PRDX1 – Peroxiredoxin-1 in Homo sapiens (entries 1 to 278 of 1669)

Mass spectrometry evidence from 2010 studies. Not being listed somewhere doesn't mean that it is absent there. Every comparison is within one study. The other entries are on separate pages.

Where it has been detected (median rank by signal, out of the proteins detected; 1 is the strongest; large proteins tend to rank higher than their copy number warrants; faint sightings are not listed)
• intrahepatic cholangiocarcinoma cell lines; rank 3 of 2700 (1 study)
• HEK293 Flp-In cells; rank 7 of 8400 (1 study)
• Flp-In 293 cells; rank 7 of 7700 (1 study)
• mobilized peripheral blood CD34+ cells; rank 9 of 8300 (1 study)
• hepatic progenitor cells; rank 6 of 3400 (1 study)
• trophectoderm-like cells; rank 10 of 8600 (1 study)
• SW48 cells; rank 7 of 3400 (1 study)
• KG-1a cells; rank 10 of 6000 (1 study)
• induced neurons; rank 10 of 5900 (5 studies, 1 to 610)
• RS4;11 cells; rank 10 of 5800 (1 study)
• nasal epithelium ALI culture; rank 9 of 4300 (1 study)
• Huh-7 Lunet cells; rank 8 of 2700 (1 study)
• mammary xenograft tumor (Homo sapiens with Mus musculus); rank 14 of 8100 (1 study)
• VL-17A cells; rank 13 of 6100 (1 study)
• nasal epithelium ALI culture (Homo sapiens with Severe acute respiratory syndrome coronavirus 2); rank 11 of 4300 (1 study)
• induced hepatocytes; rank 13 of 5900 (1 study)
• KM12SM cells; rank 14 of 6700 (1 study)
• NT2-D1 cells; rank 12 of 4800 (1 study)
• MDA-MB-415 cells; rank 11 of 4000 (1 study)
• hepatocyte-like cells; rank 10 of 3300 (1 study)
• JHOC-5 cells; rank 15 of 6900 (2 studies, 14 to 16)
• LPS141 cells; rank 15 of 6600 (1 study)
• ME-1 cells; rank 14 of 5800 (1 study)
• skin-derived mast cells; rank 12 of 4100 (1 study)
• LM3 cells; rank 14 of 5300 (1 study)
• HD-MB03 cells; rank 13 of 4300 (2 studies, 6 to 20)
• NLF cells; rank 12 of 3600 (1 study)
• EA.hy926 cells; rank 18 of 7900 (2 studies, 11 to 26)
• ECRF24 cells; rank 12 of 3300 (1 study)
• microglia; rank 18 of 7200 (1 study)
• medulloblastoma tumor; rank 20 of 8300 (1 study)
• LP-1 cells; rank 20 of 8100 (1 study)
• SK-MEL-2 cells; rank 18 of 6600 (1 study)
• OV81.2 cells; rank 19 of 7200 (1 study)
• NBL-S cells; rank 14 of 3900 (1 study)
• lung adenocarcinoma cells; rank 17 of 5600 (3 studies, 15 to 40)
• patient-derived tumoroids; rank 19 of 6600 (1 study)
• MEG-01 cells; rank 20 of 7300 (2 studies, 19 to 21)
• adipose tissue mast cells; rank 13 of 3000 (1 study)
• CD34+ hematopoietic stem/progenitor cells; rank 20 of 7000 (1 study)
• skin mast cells; rank 13 of 2900 (1 study)
• induced pluripotent stem cells; rank 20 of 6700 (19 studies, middle half 16 to 94)
• DAOY cells; rank 19 of 5900 (2 studies)
• HUVEC-CS cells; rank 19 of 5900 (1 study)
• BLM cells; rank 22 of 7700 (1 study)
• Caki-2 cells; rank 12 of 2100 (2 studies, 9 to 14)
• BeWo b30 cells; rank 16 of 4000 (1 study)
• PANC-1 and stellate cell co-culture; rank 12 of 2200 (1 study)
• OECM-1 cells; rank 21 of 6700 (1 study)
• U251 cells; rank 19 of 5400 (3 studies, 17 to 33)
• PEER cells; rank 15 of 3400 (1 study)
• SaOS-2 cells; rank 19 of 5400 (2 studies, 5 to 33)
• MM6 cells; rank 20 of 5900 (1 study)
• CCRF-CEM cells; rank 16 of 3600 (1 study)
• HCC1937 cells; rank 17 of 4100 (1 study)
• H1299 cells; rank 23 of 7300 (3 studies, 23 to 24)
• NUGC-4 cells; rank 13 of 2300 (1 study)
• ACHN cells; rank 16 of 3400 (1 study)
• SW1990 cells; rank 23 of 7000 (1 study)
• olfactory neuroepithelial cells; rank 15 of 2900 (1 study)
• iPSC-derived dopaminergic neurons; rank 26 of 8800 (1 study)
• pluripotent stem cells; rank 21 of 5600 (1 study)
• SK-MEL-147 cells; rank 25 of 8000 (1 study)
• gastric tumor tissue; rank 11 of 1500 (1 study)
• NCI-H2030 cells; rank 22 of 5600 (2 studies, 21 to 22)
• HEK293A cells; rank 19 of 4400 (1 study)
• H4 neuroglioma cells; rank 17 of 3500 (1 study)
• SKOV3-IP1 cells; rank 23 of 6300 (1 study)
• DU145 cells; rank 23 of 6200 (2 studies, 15 to 31)
• leukemic stem/progenitor cells; rank 26 of 7800 (1 study)
• SK-BR-3 cells; rank 22 of 5600 (3 studies, 13 to 110)
• hESC-derived organoids; rank 25 of 7200 (1 study)
• HT-29 cells; rank 25 of 7100 (6 studies, 16 to 270)
• 293T cells (Homo sapiens with Severe acute respiratory syndrome coronavirus 2); rank 26 of 7600 (1 study)
• HCT116 cells; rank 20 of 4700 (32 studies, middle half 18 to 40)
• 2102Ep cells; rank 17 of 3200 (1 study)
• iPSC-derived myoblasts; rank 23 of 5700 (1 study)
• jejunal enterocytes; rank 24 of 6200 (1 study)
• IGROV1 cells; rank 22 of 5200 (1 study)
• UMRC-2 cells; rank 15 of 2400 (1 study)
• QBI-293 cells; rank 26 of 7000 (1 study)
• jejunal mucosa; rank 25 of 6400 (1 study)
• K562 cells; rank 24 of 5800 (23 studies, middle half 16 to 62)
• medulla oblongata; rank 17 of 2900 (1 study)
• LNCaP AI cells; rank 26 of 6700 (1 study)
• HepG2 cells; rank 24 of 5700 (22 studies, middle half 18 to 42)
• cardiac organoids; rank 24 of 5200 (2 studies, 19 to 28)
• SD-1 cells; rank 25 of 5700 (1 study)
• A549-ACE2 cells (Homo sapiens with Severe acute respiratory syndrome-related coronavirus); rank 25 of 5700 (1 study)
• Jurkat cells; rank 24 of 5000 (20 studies, middle half 17 to 29)
• iPSC-derived retinal pigment epithelium; rank 29 of 7600 (1 study)
• endometrium; rank 21 of 4000 (1 study)
• KG-1 cells; rank 26 of 6000 (1 study)
• KURAMOCHI cells; rank 24 of 5100 (1 study)
• MOLM-13 cells; rank 24 of 4800 (4 studies, 16 to 50)
• ChiPS4 cells; rank 21 of 3900 (1 study)
• HepaRG cells; rank 16 of 2200 (3 studies, 15 to 33)
• blastocyst; rank 26 of 5800 (1 study)
• Expi293F cells; rank 20 of 3400 (1 study)
• HCT-15 cells; rank 26 of 5900 (2 studies, 18 to 35)
• PC-3 cells; rank 26 of 5800 (10 studies, middle half 25 to 35)
• B-ALL cells; rank 15 of 1800 (1 study)
• SU-DIPGXIII cells; rank 18 of 2600 (1 study)
• NT2 cells; rank 28 of 6100 (2 studies, 17 to 38)
• differentiated neurons; rank 20 of 3200 (1 study)
• Huh7 cells; rank 28 of 6200 (13 studies, middle half 18 to 56)
• OVSAHO cells; rank 25 of 5000 (1 study)
• SK-N-BE(2) cells; rank 29 of 6600 (2 studies, 11 to 47)
• BJ-5ta cells; rank 29 of 6400 (1 study)
• Huh7 cells (Homo sapiens with MERS coronavirus); rank 30 of 6900 (1 study)
• RD cells; rank 32 of 7700 (2 studies, 23 to 41)
• PC-3 and PC-3M cells; rank 19 of 2600 (1 study)
• NCH82 cells; rank 19 of 2600 (1 study)
• HEK293 cells; rank 27 of 5200 (53 studies, middle half 20 to 62)
• A431 cells; rank 30 of 6200 (4 studies, 13 to 47)
• SEM cells; rank 34 of 8100 (1 study)
• jejunal enteroids; rank 31 of 6700 (1 study)
• LX-2 cells; rank 32 of 7300 (2 studies, 27 to 38)
• 293T cells; rank 28 of 5400 (2 studies, 26 to 30)
• SK-OV-3 cells; rank 24 of 3900 (5 studies, 8 to 48)
• A549-ACE2 cells; rank 29 of 5700 (3 studies, 25 to 990)
• melanoma; rank 33 of 7300 (3 studies, 18 to 120)
• SUIT-2 cells; rank 18 of 2300 (2 studies, 12 to 25)
• macrophages; rank 24 of 3600 (2 studies, 15 to 32)
• A549-ACE2 cells (Homo sapiens with Severe acute respiratory syndrome coronavirus 2); rank 30 of 5700 (3 studies, 25 to 960)
• iPSC-derived microglia; rank 28 of 4800 (4 studies, 14 to 41)
• H9 embryonic stem cells; rank 27 of 4600 (1 study)
• A375 cells; rank 30 of 5600 (16 studies, middle half 23 to 47)
• brain organoids (Homo sapiens with Oropouche virus); rank 29 of 5200 (1 study)
• upper respiratory tract swabs (Homo sapiens with Severe acute respiratory syndrome coronavirus 2); rank 14 of 1200 (1 study)
• neuroepithelial stem cells; rank 23 of 3200 (1 study)
• chronic lymphocytic leukemia cells; rank 25 of 3800 (3 studies, 18 to 41)
• IMR-32 cells; rank 23 of 3200 (1 study)
• iPSC-derived cardiomyocyte differentiation culture; rank 27 of 4400 (1 study)
• colon cancer cells; rank 32 of 6100 (1 study)
• NCI-H838 cells; rank 23 of 3100 (1 study)
• Mono-Mac-6 cells; rank 32 of 6000 (1 study)
• pancreatic ductal adenocarcinoma xenograft (Homo sapiens with Mus musculus); rank 22 of 2800 (1 study)
• MUTZ-3 cells; rank 27 of 4200 (1 study)
• honeycomb cyst airway; rank 25 of 3500 (1 study)
• OE19 cells; rank 24 of 3200 (1 study)
• C1R cells; rank 20 of 2200 (1 study)
• brain endothelial cells; rank 39 of 8500 (1 study)
• Huh7 cells (Homo sapiens with Zika virus); rank 18 of 1800 (1 study)
• DKFZ-BT40 cells; rank 32 of 5600 (1 study)
• H460 cells; rank 30 of 4800 (2 studies, 24 to 35)
• SW1463 cells; rank 40 of 8600 (1 study)
• HEL cells; rank 32 of 5500 (1 study)
• LNCaP cells; rank 30 of 5000 (8 studies, middle half 20 to 41)
• Ewing sarcoma cells; rank 37 of 7300 (1 study)
• P12-ICHIKAWA cells; rank 25 of 3300 (1 study)
• Caco-2 cells; rank 28 of 4000 (6 studies, 14 to 70)
• articular chondrocytes; rank 28 of 4000 (2 studies, 13 to 42)
• iPSC-derived midbrain dopaminergic neurons; rank 36 of 6800 (2 studies, 23 to 49)
• DLD-1 cells; rank 27 of 3800 (9 studies, middle half 17 to 27)
• HUVEC; rank 34 of 6000 (7 studies, 26 to 120)
• LGG275 astrocytoma cells; rank 32 of 5300 (1 study)
• SNU-387 cells; rank 35 of 6300 (2 studies, 17 to 53)
• substantia nigra; rank 25 of 3200 (4 studies, 19 to 56)
• AGS cells; rank 32 of 5300 (3 studies, 23 to 32)
• HBEC3-KT cells; rank 30 of 4600 (1 study)
• NIH:OVCAR-3 cells; rank 31 of 4900 (1 study)
• Merkel cell carcinoma xenograft tumor (Homo sapiens with Mus musculus); rank 46 of 11000 (1 study)
• NCI-H23 cells; rank 33 of 5400 (2 studies, 9 to 57)
• Hs 766T cells; rank 22 of 2400 (2 studies, 16 to 28)
• iPSC-derived neurons; rank 37 of 6800 (6 studies, 15 to 170)
• cholangiocytes; rank 39 of 7500 (1 study)
• A-498 cells; rank 33 of 5300 (2 studies, 19 to 47)
• alveolar type 2 epithelial cells; rank 23 of 2600 (1 study)
• SCC61 cells; rank 26 of 3300 (1 study)
• COR-L24 cells; rank 42 of 8500 (1 study)
• medulloblastoma; rank 40 of 7700 (2 studies, 18 to 62)
• Huh1 cells; rank 35 of 5900 (2 studies, 11 to 59)
• A549 cells; rank 36 of 6200 (32 studies, middle half 23 to 62)
• Kasumi-1 cells; rank 31 of 4500 (3 studies, 24 to 36)
• HK-2 cells; rank 32 of 4600 (2 studies, 19 to 44)
• HFF-1 cells; rank 32 of 4700 (4 studies, 12 to 60)
• tumor pericytes; rank 35 of 5600 (1 study)
• patient-derived glioblastoma cells; rank 30 of 4100 (1 study)
• SW480 cells; rank 38 of 6500 (9 studies, middle half 26 to 45)
• lung microvascular endothelial cells; rank 32 of 4600 (1 study)
• brain microvascular endothelial cells; rank 33 of 4900 (5 studies, 27 to 37)
• MIA PaCa-2 cells; rank 34 of 5000 (12 studies, middle half 26 to 37)
• AsPC-1 cells; rank 30 of 4000 (3 studies, 20 to 32)
• Ramos cells; rank 32 of 4500 (5 studies, 15 to 39)
• OPM-2 cells; rank 43 of 8100 (1 study)
• HT-1080 cells; rank 34 of 5000 (5 studies, 22 to 59)
• LOUCY cells; rank 29 of 3600 (1 study)
• HCC38 cells; rank 15 of 960 (1 study)
• HMEC-1 cells; rank 28 of 3300 (1 study)
• dental pulp stem cells; rank 32 of 4400 (1 study)
• hCMEC/D3 cells; rank 36 of 5500 (2 studies, 35 to 37)
• A2780 cells; rank 38 of 6100 (4 studies, 34 to 59)
• small airway; rank 25 of 2600 (1 study)
• BT-20 cells; rank 38 of 6000 (2 studies, 11 to 65)
• ES-2 cells; rank 34 of 4800 (1 study)
• pancreatic cancer cell lines; rank 29 of 3500 (1 study)
• SKM-1 cells; rank 38 of 6000 (1 study)
• astrocytes; rank 31 of 4000 (3 studies, 29 to 280)
• thyroid gland; rank 31 of 4000 (3 studies, 14 to 60)
• lung airway cells; rank 19 of 1500 (1 study)
• SET-2 cells; rank 38 of 5900 (1 study)
• PANC-1 cells; rank 30 of 3800 (10 studies, middle half 25 to 34)
• HPDE cells; rank 25 of 2500 (1 study)
• Huh7 cells (Homo sapiens with Poliovirus); rank 21 of 1800 (1 study)
• HEK293T cells; rank 35 of 4900 (49 studies, middle half 24 to 57)
• lymphoma cell lines; rank 48 of 9100 (1 study)
• CaOV3 cells; rank 36 of 5000 (1 study)
• SK-N-BE(2)-C cells; rank 35 of 4700 (1 study)
• C3A cells; rank 30 of 3400 (1 study)
• JJN-3 cells; rank 47 of 8400 (1 study)
• liver endothelial cells; rank 47 of 8400 (1 study)
• LS174T cells; rank 36 of 4700 (2 studies, 16 to 55)
• H4 cells; rank 37 of 5100 (1 study)
• KYSE-270 cells; rank 47 of 8300 (1 study)
• NCI-H1975 cells; rank 38 of 5500 (2 studies, 17 to 60)
• A431/CCKBR cells; rank 31 of 3500 (1 study)
• H1944 cells; rank 27 of 2700 (1 study)
• MD55A3 cells; rank 46 of 7700 (1 study)
• RCC4 cells; rank 42 of 6300 (1 study)
• primary hepatocytes; rank 37 of 4900 (3 studies, 36 to 40)
• anterior lens capsule; rank 39 of 5500 (1 study)
• brainstem organoids; rank 29 of 3000 (1 study)
• SUP-T1 cells; rank 28 of 2700 (2 studies, 24 to 31)
• ovarian tumor; rank 46 of 7300 (3 studies, 37 to 53)
• SiHa cells (Homo sapiens with Human papillomavirus type 16); rank 34 of 3900 (1 study)
• KM12C cells; rank 45 of 6800 (1 study)
• BT-474 cells; rank 42 of 5800 (4 studies, 15 to 220)
• iPSC-derived macrophages; rank 37 of 4500 (4 studies, 24 to 54)
• N/TERT keratinocytes; rank 38 of 4700 (1 study)
• U2OS cells; rank 38 of 4800 (20 studies, middle half 23 to 86)
• gingival fibroblasts (Homo sapiens with Human alphaherpesvirus 1); rank 40 of 5200 (1 study)
• alveoli; rank 21 of 1400 (1 study)
• MCF7 cells; rank 36 of 4100 (38 studies, middle half 19 to 54)
• SW620 cells; rank 40 of 5000 (6 studies, 17 to 150)
• cancer cell lines; rank 47 of 6900 (2 studies, 19 to 75)
• kidney endothelial cells; rank 52 of 8500 (1 study)
• MCF10A cells; rank 33 of 3400 (11 studies, middle half 24 to 54)
• 143B cells; rank 38 of 4500 (1 study)
• Purkinje cells; rank 33 of 3400 (1 study)
• ERα-CALUX cells; rank 39 of 4700 (1 study)
• AC16 cells; rank 46 of 6500 (2 studies, 36 to 56)
• PSN1 cells; rank 54 of 8900 (1 study)
• lung endothelial cells; rank 53 of 8500 (1 study)
• MFM223 and MDA-MB-231 cells; rank 48 of 6900 (1 study)
• epithelium overlying fibroblastic foci; rank 29 of 2500 (1 study)
• embryo; rank 20 of 1200 (1 study)
• HFF-1 cells (Homo sapiens with Monkeypox virus); rank 32 of 3000 (1 study)
• A549 cells (Homo sapiens with Influenza A virus); rank 49 of 7100 (4 studies, 34 to 80)
• skin organoid epidermis; rank 49 of 7100 (1 study)
• transplanted colon organoids; rank 40 of 4700 (1 study)
• liver metastasis; rank 49 of 7000 (1 study)
• Huh7 cells (Homo sapiens with SARS coronavirus); rank 47 of 6500 (1 study)
• A549 cells (Homo sapiens with Influenza B virus); rank 43 of 5300 (1 study)
• MV4-11 cells; rank 47 of 6300 (6 studies, 16 to 69)
• PNT1A cells; rank 43 of 5300 (1 study)
• NUGC cells; rank 28 of 2200 (1 study)
• gastric tumor tissue immune cells; rank 24 of 1600 (1 study)
• iPSC-derived cardiomyocytes; rank 46 of 6000 (7 studies, 21 to 180)
• JSQ-3 cells; rank 34 of 3300 (1 study)
• NALM-6 cells; rank 54 of 8100 (1 study)
• Calu-3 cells (Homo sapiens with Severe acute respiratory syndrome coronavirus 2); rank 52 of 7400 (4 studies, 29 to 86)
• olfactory bulb; rank 33 of 3000 (2 studies, 28 to 38)
• BxPC-3 cells; rank 32 of 2800 (4 studies, 15 to 43)
• Burkitt lymphoma tumor; rank 42 of 4900 (1 study)
• H441 cells; rank 53 of 7600 (3 studies, 42 to 100)
• cardiac endothelial cells; rank 56 of 8400 (1 study)
• D283 Med cells; rank 60 of 9600 (1 study)
• UT-7 cells; rank 47 of 5900 (1 study)
• EOL-1 cells; rank 47 of 5900 (1 study)
• RPTEC/TERT1 cells; rank 36 of 3300 (2 studies, 24 to 47)
• HEL92.1.7 cells; rank 47 of 5800 (1 study)
• circulating osteoprogenitor cells; rank 33 of 2900 (1 study)
• MDA-MB-436 cells; rank 25 of 1600 (1 study)
• A1847 cells; rank 41 of 4400 (1 study)
• pancreatic stellate cells; rank 32 of 2600 (2 studies, 31 to 33)
• T-REx-293 cells; rank 52 of 7100 (2 studies, 38 to 67)
• blood outgrowth endothelial cells; rank 57 of 8300 (1 study)